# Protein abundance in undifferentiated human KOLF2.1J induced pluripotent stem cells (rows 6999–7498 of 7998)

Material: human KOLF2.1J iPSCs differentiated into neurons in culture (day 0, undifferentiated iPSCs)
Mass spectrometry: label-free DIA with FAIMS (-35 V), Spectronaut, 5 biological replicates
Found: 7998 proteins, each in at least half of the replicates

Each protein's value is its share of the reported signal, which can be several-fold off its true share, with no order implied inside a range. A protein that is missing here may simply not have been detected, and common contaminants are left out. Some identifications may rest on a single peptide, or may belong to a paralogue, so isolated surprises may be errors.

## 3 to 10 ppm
gene	description
AADAT	Kynurenine/alpha-aminoadipate aminotransferase, mitochondrial
AASDH	Beta-alanine-activating enzyme
ACVR1	Activin receptor type-1
ACVR1B	Activin receptor type-1B
ACYP2	Acylphosphatase-2
ADAMTS16/ADAMTS18	A disintegrin and metalloproteinase with thrombospondin motifs 16
ADCY3	Adenylate cyclase type 3
AGGF1	Angiogenic factor with G patch and FHA domains 1
AGPAT2	1-acyl-sn-glycerol-3-phosphate acyltransferase beta
AKT1	RAC-alpha serine/threonine-protein kinase
AKT3	RAC-gamma serine/threonine-protein kinase
ALDH1L2	Mitochondrial 10-formyltetrahydrofolate dehydrogenase
AMOTL1	Angiomotin-like protein 1
ANAPC10	Anaphase-promoting complex subunit 10
ANKRD40	Ankyrin repeat domain-containing protein 40
ANKRD50	Ankyrin repeat domain-containing protein 50
AP4E1	AP-4 complex subunit epsilon-1
APLF	Aprataxin and PNK-like factor
ARHGAP10	Rho GTPase-activating protein 10
ARHGAP39	Rho GTPase-activating protein 39
ARID4A	AT-rich interactive domain-containing protein 4A
ARL2BP	ADP-ribosylation factor-like protein 2-binding protein
ARPC1B	Actin-related protein 2/3 complex subunit 1B
ARPIN	Arpin
ASAP2	Arf-GAP with SH3 domain, ANK repeat and PH domain-containing protein 2
ASPHD1	Aspartate beta-hydroxylase domain-containing protein 1
ASTN1	Astrotactin-1
ATP5F1D	ATP synthase F(1) complex subunit delta, mitochondrial
ATP7B	Copper-transporting ATPase 2
ATP8A1	Phospholipid-transporting ATPase IA
ATP8B2	Phospholipid-transporting ATPase ID
ATP9B	Probable phospholipid-transporting ATPase IIB
AUTS2	Autism susceptibility gene 2 protein
AXIN1	Axin-1
BACH2	Transcription regulator protein BACH2
BDP1	Transcription factor TFIIIB component B'' homolog
BLOC1S3	Biogenesis of lysosome-related organelles complex 1 subunit 3
BLOC1S6	Biogenesis of lysosome-related organelles complex 1 subunit 6
BLTP1	Bridge-like lipid transfer protein family member 1
BLTP2	Bridge-like lipid transfer protein family member 2
BMPR2	Bone morphogenetic protein receptor type-2
BRINP1	BMP/retinoic acid-inducible neural-specific protein 1
BTN2A1	Butyrophilin subfamily 2 member A1
C15orf40	UPF0235 protein C15orf40
C9orf72	Guanine nucleotide exchange factor C9orf72
CA3	Carbonic anhydrase 3
CAB39L	Calcium-binding protein 39-like
CADM2	Cell adhesion molecule 2
CAMK2B	Calcium/calmodulin-dependent protein kinase type II subunit beta
CAMKK2	Calcium/calmodulin-dependent protein kinase kinase 2
CAPN15	Calpain-15
CASTOR2	Cytosolic arginine sensor for mTORC1 subunit 2
CCDC120	Coiled-coil domain-containing protein 120
CCDC127	Coiled-coil domain-containing protein 127
CCDC167	Coiled-coil domain-containing protein 167
CCDC91	Coiled-coil domain-containing protein 91
CCN1	CCN family member 1
CCND2	G1/S-specific cyclin-D2
CCP110	Centriolar coiled-coil protein of 110 kDa
CD109	CD109 antigen
CD200	OX-2 membrane glycoprotein
CD9	CD9 antigen
CDC42BPG	Serine/threonine-protein kinase MRCK gamma
CDKL5	Cyclin-dependent kinase-like 5
CEFIP	Cardiac-enriched FHL2-interacting protein
CENPB	Major centromere autoantigen B
CENPT	Centromere protein T
CEP128	Centrosomal protein of 128 kDa
CEP290	Centrosomal protein of 290 kDa
CHD9	Chromodomain-helicase-DNA-binding protein 9
CHFR	E3 ubiquitin-protein ligase CHFR
CHRDL1	Chordin-like protein 1
CHST12	Carbohydrate sulfotransferase 12
CILP2	Cartilage intermediate layer protein 2
CLEC16A	Protein CLEC16A
CLGN	Calmegin
CLK3	Dual specificity protein kinase CLK3
CLN3	Battenin
CLSTN1	Calsyntenin-1
CNKSR2	Connector enhancer of kinase suppressor of ras 2
CNTNAP4	Contactin-associated protein-like 4
COL9A1	Collagen alpha-1(IX) chain
COMMD9	COMM domain-containing protein 9
CPEB4	Cytoplasmic polyadenylation element-binding protein 4
CRAMP1	Protein cramped-like
CRB2	Protein crumbs homolog 2
CRISPLD1	Cysteine-rich secretory protein LCCL domain-containing 1
CROT	Peroxisomal carnitine O-octanoyltransferase
CSPG4	Chondroitin sulfate proteoglycan 4
CSPP1	Centrosome and spindle pole-associated protein 1
CTC1	CST complex subunit CTC1
CTNND2	Catenin delta-2
CYB5D2	Neuferricin
CYB5R4	Cytochrome b5 reductase 4
CYLD	Ubiquitin carboxyl-terminal hydrolase CYLD
CYP2U1	Cytochrome P450 2U1
CYP4X1	Cytochrome P450 4X1
DALRD3	DALR anticodon-binding domain-containing protein 3
DCAF6	DDB1- and CUL4-associated factor 6
DDHD2	Triacylglycerol hydrolase DDHD2
DDX12P	Putative ATP-dependent DNA helicase DDX12
DEF6	Differentially expressed in FDCP 6 homolog
DENND5B	DENN domain-containing protein 5B
DEPDC5	GATOR1 complex protein DEPDC5
DHRS1	Dehydrogenase/reductase SDR family member 1
DLGAP1	Disks large-associated protein 1
DLL3	Delta-like protein 3
DLST	Dihydrolipoyllysine-residue succinyltransferase component of 2-oxoglutarate dehydrogenase complex, mitochondrial
DNAJB14	DnaJ homolog subfamily B member 14
DNAJC18	DnaJ homolog subfamily C member 18
DNAL1	Dynein axonemal light chain 1
DNASE2	Deoxyribonuclease-2-alpha
DOCK11	Dedicator of cytokinesis protein 11
DOCK5	Dedicator of cytokinesis protein 5
DOHH	Deoxyhypusine hydroxylase
DOLK	Dolichol kinase
DOP1A	Protein DOP1A
DPY19L1	Dpy-19 like C-mannosyltransferase 1
DUSP19	Dual specificity protein phosphatase 19
DXO	Decapping and exoribonuclease protein
DZIP3	E3 ubiquitin-protein ligase DZIP3
E2F5	Transcription factor E2F5
ELAC1	Zinc phosphodiesterase ELAC protein 1
ELOVL6	Very long chain fatty acid elongase 6
EMILIN1	EMILIN-1
EMILIN3	EMILIN-3
EML3	Echinoderm microtubule-associated protein-like 3
ENC1	Ectoderm-neural cortex protein 1
ENDOD1	Endonuclease domain-containing 1 protein
ENTPD4	Ectonucleoside triphosphate diphosphohydrolase 4
EPC2	Enhancer of polycomb homolog 2
ERBB3	Receptor tyrosine-protein kinase erbB-3
FAM13A	Protein FAM13A
FAM200C	Protein FAM200C
FAM204A	Protein FAM204A
FAM219B	Protein FAM219B
FAM83B	Protein FAM83B
FANCG	Fanconi anemia group G protein
FARP2	FERM, ARHGEF and pleckstrin domain-containing protein 2
FAT3	Protocadherin Fat 3
FBLL1	RNA 2'-O-methyltransferase FBLL1
FBLN2	Fibulin-2
FBN3	Fibrillin-3
FBXL4	F-box/LRR-repeat protein 4
FBXO45	F-box/SPRY domain-containing protein 1
FBXO46	F-box only protein 46
FCHSD2	F-BAR and double SH3 domains protein 2
FCSK	L-fucose kinase
FEM1B	Protein fem-1 homolog B
FEM1C	Protein fem-1 homolog C
FHIP1B	FHF complex subunit HOOK-interacting protein 1B
FITM2	Acyl-coenzyme A diphosphatase FITM2
FKBP11	Peptidyl-prolyl cis-trans isomerase FKBP11
FKBP1B	Peptidyl-prolyl cis-trans isomerase FKBP1B
FKBP7	Peptidyl-prolyl cis-trans isomerase FKBP7
FLRT2	Leucine-rich repeat transmembrane protein FLRT2
FOXO3	Forkhead box protein O3
FRMD6	FERM domain-containing protein 6
FUNDC2	FUN14 domain-containing protein 2
FUT4	Alpha-(1,3)-fucosyltransferase 4
GAB2	GRB2-associated-binding protein 2
GAL3ST3	Galactose-3-O-sulfotransferase 3
GAREM1	GRB2-associated and regulator of MAPK protein 1
GFOD2	Glucose-fructose oxidoreductase domain-containing protein 2
GGPS1	Geranylgeranyl pyrophosphate synthase
GLI1	Zinc finger protein GLI1
GLI4	Zinc finger protein GLI4
GNAZ	Guanine nucleotide-binding protein G(z) subunit alpha
GNPTAB	N-acetylglucosamine-1-phosphotransferase subunits alpha/beta
GOLGA1	Golgin subfamily A member 1
GOLGA6B/GOLGA6D/GOLGA6A	Golgin subfamily A member 6B
GPCPD1	Glycerophosphocholine phosphodiesterase GPCPD1
GPR107	Protein GPR107
GPSM2	G-protein-signaling modulator 2
GTF3C6	General transcription factor 3C polypeptide 6
H1-6	Histone H1t
H6PD	GDH/6PGL endoplasmic bifunctional protein
HAUS7	HAUS augmin-like complex subunit 7
HCN4	Potassium/sodium hyperpolarization-activated cyclic nucleotide-gated channel 4
HECW2	E3 ubiquitin-protein ligase HECW2
HELB	DNA helicase B
HMGA2	High mobility group protein HMGI-C
HOMER3	Homer protein homolog 3
HOMEZ	Homeobox and leucine zipper protein Homez
IFI16	Gamma-interferon-inducible protein 16
IFT46	Intraflagellar transport protein 46 homolog
IGFBP4	Insulin-like growth factor-binding protein 4
IL17RA	Interleukin-17 receptor A
INHBE	Inhibin beta E chain
INO80B	INO80 complex subunit B
INTS12	Integrator complex subunit 12
IQSEC2	IQ motif and SEC7 domain-containing protein 2
ITGB4	Integrin beta-4
JAG1	Protein jagged-1
KALRN	Kalirin
KAT6A	Histone acetyltransferase KAT6A
KBTBD11	Kelch repeat and BTB domain-containing protein 11
KCTD17	BTB/POZ domain-containing protein KCTD17
KDM6B	Lysine-specific demethylase 6B
KIAA0319L	Dyslexia-associated protein KIAA0319-like protein
KIAA0753	Protein moonraker
KIF16B	Kinesin-like protein KIF16B
KLF12	Krueppel-like factor 12
KLF13	Krueppel-like factor 13
KLHL11	Kelch-like protein 11
KLHL21	Kelch-like protein 21
KLHL3	Kelch-like protein 3
KLHL4	Kelch-like protein 4
KLHL5	Kelch-like protein 5
KLHL9	Kelch-like protein 9
KLRG2	Killer cell lectin-like receptor subfamily G member 2
LAMTOR5	Ragulator complex protein LAMTOR5
LENG9	Leukocyte receptor cluster member 9
LETMD1	LETM1 domain-containing protein 1
LIAS	Lipoyl synthase, mitochondrial
LIG4	DNA ligase 4
LIPG	Endothelial lipase
LOXL1	Lysyl oxidase homolog 1
LRCH1	Leucine-rich repeat and calponin homology domain-containing protein 1
LRCH2	Leucine-rich repeat and calponin homology domain-containing protein 2
LRP5	Low-density lipoprotein receptor-related protein 5
LRRC20	Leucine-rich repeat-containing protein 20
LRRC29	
LRRC49	Leucine-rich repeat-containing protein 49
LRRTM4	Leucine-rich repeat transmembrane neuronal protein 4
MACROD1	ADP-ribose glycohydrolase MACROD1
MAF	Transcription factor Maf
MAOB	Amine oxidase [flavin-containing] B
MAP1LC3B2/MAP1LC3B	Microtubule-associated protein 1 light chain 3 beta 2
MAP3K3	Mitogen-activated protein kinase kinase kinase 3
MAPDA	N6-Methyl-AMP deaminase
MAPKBP1	Mitogen-activated protein kinase-binding protein 1
MARK1	Serine/threonine-protein kinase MARK1
MAST1	Microtubule-associated serine/threonine-protein kinase 1
MBP	Myelin basic protein
MCM9	DNA helicase MCM9
MCTS2	Malignant T-cell-amplified sequence 2
MDM1	Nuclear protein MDM1
MEA1	Male-enhanced antigen 1
MECR	Enoyl-[acyl-carrier-protein] reductase, mitochondrial
MED12L	Mediator of RNA polymerase II transcription subunit 12-like protein
MEF2C	Myocyte-specific enhancer factor 2C
MEX3B	RNA-binding protein MEX3B
Mgu	Uroporphyrinogen-III synthase
MIER3	Mesoderm induction early response protein 3
MIIP	Migration and invasion-inhibitory protein
MKRN2	E3 ubiquitin-protein ligase makorin-2
MLLT3	Protein AF-9
MMAA	Methylmalonic aciduria type A protein, mitochondrial
MMP16	Matrix metalloproteinase-16
MOB3A	MOB kinase activator 3A
MON1A	Vacuolar fusion protein MON1 homolog A
MREG	Melanoregulin
MRPL18	Large ribosomal subunit protein uL18m
MRPL50	Large ribosomal subunit protein mL50
MRPL51	Large ribosomal subunit protein mL51
MSANTD7	Myb/SANT-like DNA-binding domain-containing protein 7
MSRA	Mitochondrial peptide methionine sulfoxide reductase
MT-ND5	NADH-ubiquinone oxidoreductase chain 5
MYBL2	Myb-related protein B
MYLK	Myosin light chain kinase, smooth muscle
MYO19	Unconventional myosin-XIX
MYO5B	Unconventional myosin-Vb
NAA80	N-alpha-acetyltransferase 80
NAB1	NGFI-A-binding protein 1
NACAD	NAC-alpha domain-containing protein 1
NCAN	Neurocan core protein
NCAPH2	Condensin-2 complex subunit H2
NCOA1	Nuclear receptor coactivator 1
NDEL1	Nuclear distribution protein nudE-like 1
NEK4	Serine/threonine-protein kinase Nek4
NEK7	Serine/threonine-protein kinase Nek7
NEXN	Nexilin
NIPSNAP3A	Protein NipSnap homolog 3A
NIPSNAP3B	Protein NipSnap homolog 3B
NLGN4Y	Neuroligin-4, Y-linked
NME6	Nucleoside diphosphate kinase 6
NPTN	Neuroplastin
NR1H2/NR1H3	Oxysterols receptor LXR-beta
NR2C2	Nuclear receptor subfamily 2 group C member 2
NR2F6	Nuclear receptor subfamily 2 group F member 6
NR3C1	Glucocorticoid receptor
NRXN1	Neurexin-1
NT5C3B	7-methylguanosine phosphate-specific 5'-nucleotidase
NUDT14	Uridine diphosphate glucose pyrophosphatase NUDT14
OAS3	2'-5'-oligoadenylate synthase 3
ORAI1	Calcium release-activated calcium channel protein 1
OSBPL6	Oxysterol-binding protein-related protein 6
OXSM	3-oxoacyl-[acyl-carrier-protein] synthase, mitochondrial
PACSIN1	Protein kinase C and casein kinase substrate in neurons protein 1
PALB2	Partner and localizer of BRCA2
PATJ	InaD-like protein
PCDHB16	Protocadherin beta-16
PCDHGB6	Protocadherin gamma-B6
PCGF3	Polycomb group RING finger protein 3
PCMTD1	Protein-L-isoaspartate O-methyltransferase domain-containing protein 1
PCNT	Pericentrin
PCNX3	Pecanex-like protein 3
PCOLCE2	Procollagen C-endopeptidase enhancer 2
PCSK9	Proprotein convertase subtilisin/kexin type 9
PCYOX1L	Prenylcysteine oxidase 1-like
PDLIM3	PDZ and LIM domain protein 3
PHF2	Lysine-specific demethylase PHF2
PIGA	Phosphatidylinositol N-acetylglucosaminyltransferase subunit A
PIGB	GPI alpha-1,2-mannosyltransferase 3
PIGN	GPI ethanolamine phosphate transferase 1
PIGO	GPI ethanolamine phosphate transferase 3, catalytic subunit
PIK3R1	Phosphatidylinositol 3-kinase regulatory subunit alpha
PIP4P2	Type 2 phosphatidylinositol 4,5-bisphosphate 4-phosphatase
PITPNM1	Membrane-associated phosphatidylinositol transfer protein 1
PKP3	Plakophilin-3
PLA2G15	Lysosomal phospholipase A and acyltransferase
PLCB2	1-phosphatidylinositol 4,5-bisphosphate phosphodiesterase beta-2
PLEKHA3	Pleckstrin homology domain-containing family A member 3
PLEKHM1	Pleckstrin homology domain-containing family M member 1
PLEKHM2	Pleckstrin homology domain-containing family M member 2
PLPP7	Inactive phospholipid phosphatase 7
PLXDC2	Plexin domain-containing protein 2
PLXND1	Plexin-D1
PNMA1	Paraneoplastic antigen Ma1
POT1	Protection of telomeres protein 1
POU3F1	POU domain, class 3, transcription factor 1
PPHLN1	Periphilin-1
PPP1R15B	Protein phosphatase 1 regulatory subunit 15B
PPP1R16B	Protein phosphatase 1 regulatory inhibitor subunit 16B
PPP1R9B	Neurabin-2
PPP2R3A	Serine/threonine-protein phosphatase 2A regulatory subunit B'' subunit alpha
PPTC7	Protein phosphatase PTC7 homolog
PRDM11	PR domain-containing protein 11
PRDM15	PR domain zinc finger protein 15
PRKCG	Protein kinase C gamma type
PRSS23	Serine protease 23
PSD3	PH and SEC7 domain-containing protein 3
PTDSS2	Phosphatidylserine synthase 2
PTER	N-acetyltaurine hydrolase
PTPN5	Tyrosine-protein phosphatase non-receptor type 5
PTPRD	Receptor-type tyrosine-protein phosphatase delta
PURB	Transcriptional regulator protein Pur-beta
PYROXD1	Pyridine nucleotide-disulfide oxidoreductase domain-containing protein 1
RAB11FIP2	Rab11 family-interacting protein 2
RAB11FIP5	Rab11 family-interacting protein 5
RAB3C	Ras-related protein Rab-3C
RAB40C	Ras-related protein Rab-40C
RABL2B	Rab-like protein 2B
RAD1	Cell cycle checkpoint protein RAD1
RAD51C	DNA repair protein RAD51 homolog 3
RASL12	Ras-like protein family member 12
RBAK	RB-associated KRAB zinc finger protein
RBBP5	Retinoblastoma-binding protein 5
RBCK1	RanBP-type and C3HC4-type zinc finger-containing protein 1
RCBTB1	RCC1 and BTB domain-containing protein 1
RELB	Transcription factor RelB
RFFL	E3 ubiquitin-protein ligase rififylin
RGS12	Regulator of G-protein signaling 12
RHOH	Rho-related GTP-binding protein RhoH
RIT1	GTP-binding protein Rit1
RMC1	Regulator of MON1-CCZ1 complex
RNF122	RING finger protein 122
RSL24D1	Probable ribosome biogenesis protein RLP24
RTN2	Reticulon-2
RUFY2	RUN and FYVE domain-containing protein 2
RUNX1T1	Protein CBFA2T1
S100A10	Protein S100-A10
S100A4	Protein S100-A4
SARG	Specifically androgen-regulated gene protein
SBF2	Myotubularin-related protein 13
SCLT1	Sodium channel and clathrin linker 1
SCRN3	Secernin-3
SDE2	Splicing regulator SDE2
SDHC	Succinate dehydrogenase cytochrome b560 subunit, mitochondrial
SDSL	Serine dehydratase-like
SEL1L	Protein sel-1 homolog 1
SEMA7A	Semaphorin-7A
SERPINF1	Pigment epithelium-derived factor
SERPING1	Plasma protease C1 inhibitor
SERPINI1	Neuroserpin
SFN	14-3-3 protein sigma
SGCB	Beta-sarcoglycan
SGSH	N-sulphoglucosamine sulphohydrolase
SH3GL3	Endophilin-A3
SH3KBP1	SH3 domain-containing kinase-binding protein 1
SHCBP1	SHC SH2 domain-binding protein 1
SHISA2	Protein shisa-2 homolog
SIRPA/SIRPB1	Tyrosine-protein phosphatase non-receptor type substrate 1
SLC12A6	Solute carrier family 12 member 6
SLC19A3	Thiamine transporter 2
SLC1A3	Excitatory amino acid transporter 1
SLC27A1	Long-chain fatty acid transport protein 1
SLC41A3	Solute carrier family 41 member 3
SLC43A1	Large neutral amino acids transporter small subunit 3
SLC6A15	Sodium-dependent neutral amino acid transporter B(0)AT2
SMURF2	E3 ubiquitin-protein ligase SMURF2
SMYD2	N-lysine methyltransferase SMYD2
SNAPIN	SNARE-associated protein Snapin
SNX10	Sorting nexin-10
SOX12	Transcription factor SOX-12
SPICE1	Spindle and centriole-associated protein 1
SPOCK3	Testican-3
SPRED2	Sprouty-related, EVH1 domain-containing protein 2
SREBF2	Sterol regulatory element-binding protein 2
SRI	Sorcin
ST18	Suppression of tumorigenicity 18 protein
STARD13	StAR-related lipid transfer protein 13
STBD1	Starch-binding domain-containing protein 1
STEAP3	Metalloreductase STEAP3
SULF2	Extracellular sulfatase Sulf-2
SYNGAP1	Ras/Rap GTPase-activating protein SynGAP
SYVN1	E3 ubiquitin-protein ligase synoviolin
TAB3	TGF-beta-activated kinase 1 and MAP3K7-binding protein 3
TAF1A	TATA box-binding protein-associated factor RNA polymerase I subunit A
TAF5L	TAF5-like RNA polymerase II p300/CBP-associated factor-associated factor 65 kDa subunit 5L
TBC1D16	TBC1 domain family member 16
TBL3	
TCEANC2	Transcription elongation factor A N-terminal and central domain-containing protein 2
TCF4	Transcription factor 4
TCL1A	T-cell leukemia/lymphoma protein 1A
TCTN3	Tectonic-3
TECPR2	Tectonin beta-propeller repeat-containing protein 2
TEDC2	Tubulin epsilon and delta complex protein 2
TENM4	Teneurin-4
TENT5B	Terminal nucleotidyltransferase 5B
TEX2	Testis-expressed protein 2
THSD4	Thrombospondin type-1 domain-containing protein 4
TICRR	Treslin
TIMM9	Mitochondrial import inner membrane translocase subunit Tim9
TMBIM6	Transmembrane BAX inhibitor motif containing 6
TMEM104	Transmembrane protein 104
TMEM132B	Transmembrane protein 132B
TMEM200A	Transmembrane protein 200A
TMEM219	Insulin-like growth factor-binding protein 3 receptor
TMEM35A	Novel acetylcholine receptor chaperone
TMEM9B	Transmembrane protein 9B
TNFRSF10C	Tumor necrosis factor receptor superfamily member 10C
TNRC6C	Trinucleotide repeat-containing gene 6C protein
TOP1MT	DNA topoisomerase I, mitochondrial
TPGS1	Tubulin polyglutamylase complex subunit 1
TPPP3	Tubulin polymerization-promoting protein family member 3
TRAF3	TNF receptor-associated factor 3
TRAF7	E3 ubiquitin-protein ligase TRAF7
TRAIP	E3 ubiquitin-protein ligase TRAIP
TRAPPC14	Trafficking protein particle complex subunit 14
TRIM36	E3 ubiquitin-protein ligase TRIM36
TRIM59	Tripartite motif-containing protein 59
TSPAN6	Tetraspanin-6
TSPAN9	Tetraspanin-9
TTBK2	Tau-tubulin kinase 2
TTC9B	Tetratricopeptide repeat protein 9B
TTYH2	Protein tweety homolog 2
TXNL4A	Thioredoxin-like protein 4A
UBL3	Ubiquitin-like protein 3
ULK4	Serine/threonine-protein kinase ULK4
UNC5B	Netrin receptor UNC5B
USP31	Ubiquitin carboxyl-terminal hydrolase 31
UTF1	Undifferentiated embryonic cell transcription factor 1
VPS53	Vacuolar protein sorting-associated protein 53 homolog
WASHC3	WASH complex subunit 3
WDR24	GATOR2 complex protein WDR24
WSCD1	Sialate:O-sulfotransferase 1
XYLT1	Xylosyltransferase 1
YJU2B	Probable splicing factor YJU2B
YY1AP1	YY1-associated protein 1
ZBED4	Zinc finger BED domain-containing protein 4
ZBTB11	Zinc finger and BTB domain-containing protein 11
ZBTB14	Zinc finger and BTB domain-containing protein 14
ZBTB17	Zinc finger and BTB domain-containing protein 17
ZBTB44	Zinc finger and BTB domain-containing protein 44
ZDBF2	DBF4-type zinc finger-containing protein 2
ZDHHC7	Palmitoyltransferase ZDHHC7
ZER1	Protein zer-1 homolog
ZFHX3	Zinc finger homeobox protein 3
ZFP37	Zinc finger protein 37 homolog
ZFP62	Zinc finger protein 62 homolog
ZKSCAN3	Zinc finger protein with KRAB and SCAN domains 3
ZKSCAN4	Zinc finger protein with KRAB and SCAN domains 4
ZMYM6	Zinc finger MYM-type protein 6
ZNF141	Zinc finger protein 141
ZNF143	Zinc finger protein 143
ZNF189	Zinc finger protein 189
ZNF250	Zinc finger protein 250
ZNF253	Zinc finger protein 253
ZNF260	Zinc finger protein 260
ZNF324	Zinc finger protein 324A
ZNF335	Zinc finger protein 335
ZNF35	Zinc finger protein 35
ZNF398	Zinc finger protein 398
ZNF408	Zinc finger protein 408
ZNF445	Zinc finger protein 445
ZNF595	Zinc finger protein 595
ZNF616	Zinc finger protein 616
ZNF624	Zinc finger protein 624
ZNF667	Zinc finger protein 667
ZNF775	Zinc finger protein 775
ZNF791	Zinc finger protein 791
ZNF875	Zinc finger protein 875
ZNF888	Zinc finger protein 888
ZNF91	Zinc finger protein 91
ZNHIT6	Box C/D snoRNA protein 1
ZSCAN12	Zinc finger and SCAN domain-containing protein 12
ZSCAN18	Zinc finger and SCAN domain-containing protein 18
ZSWIM1	Zinc finger SWIM domain-containing protein 1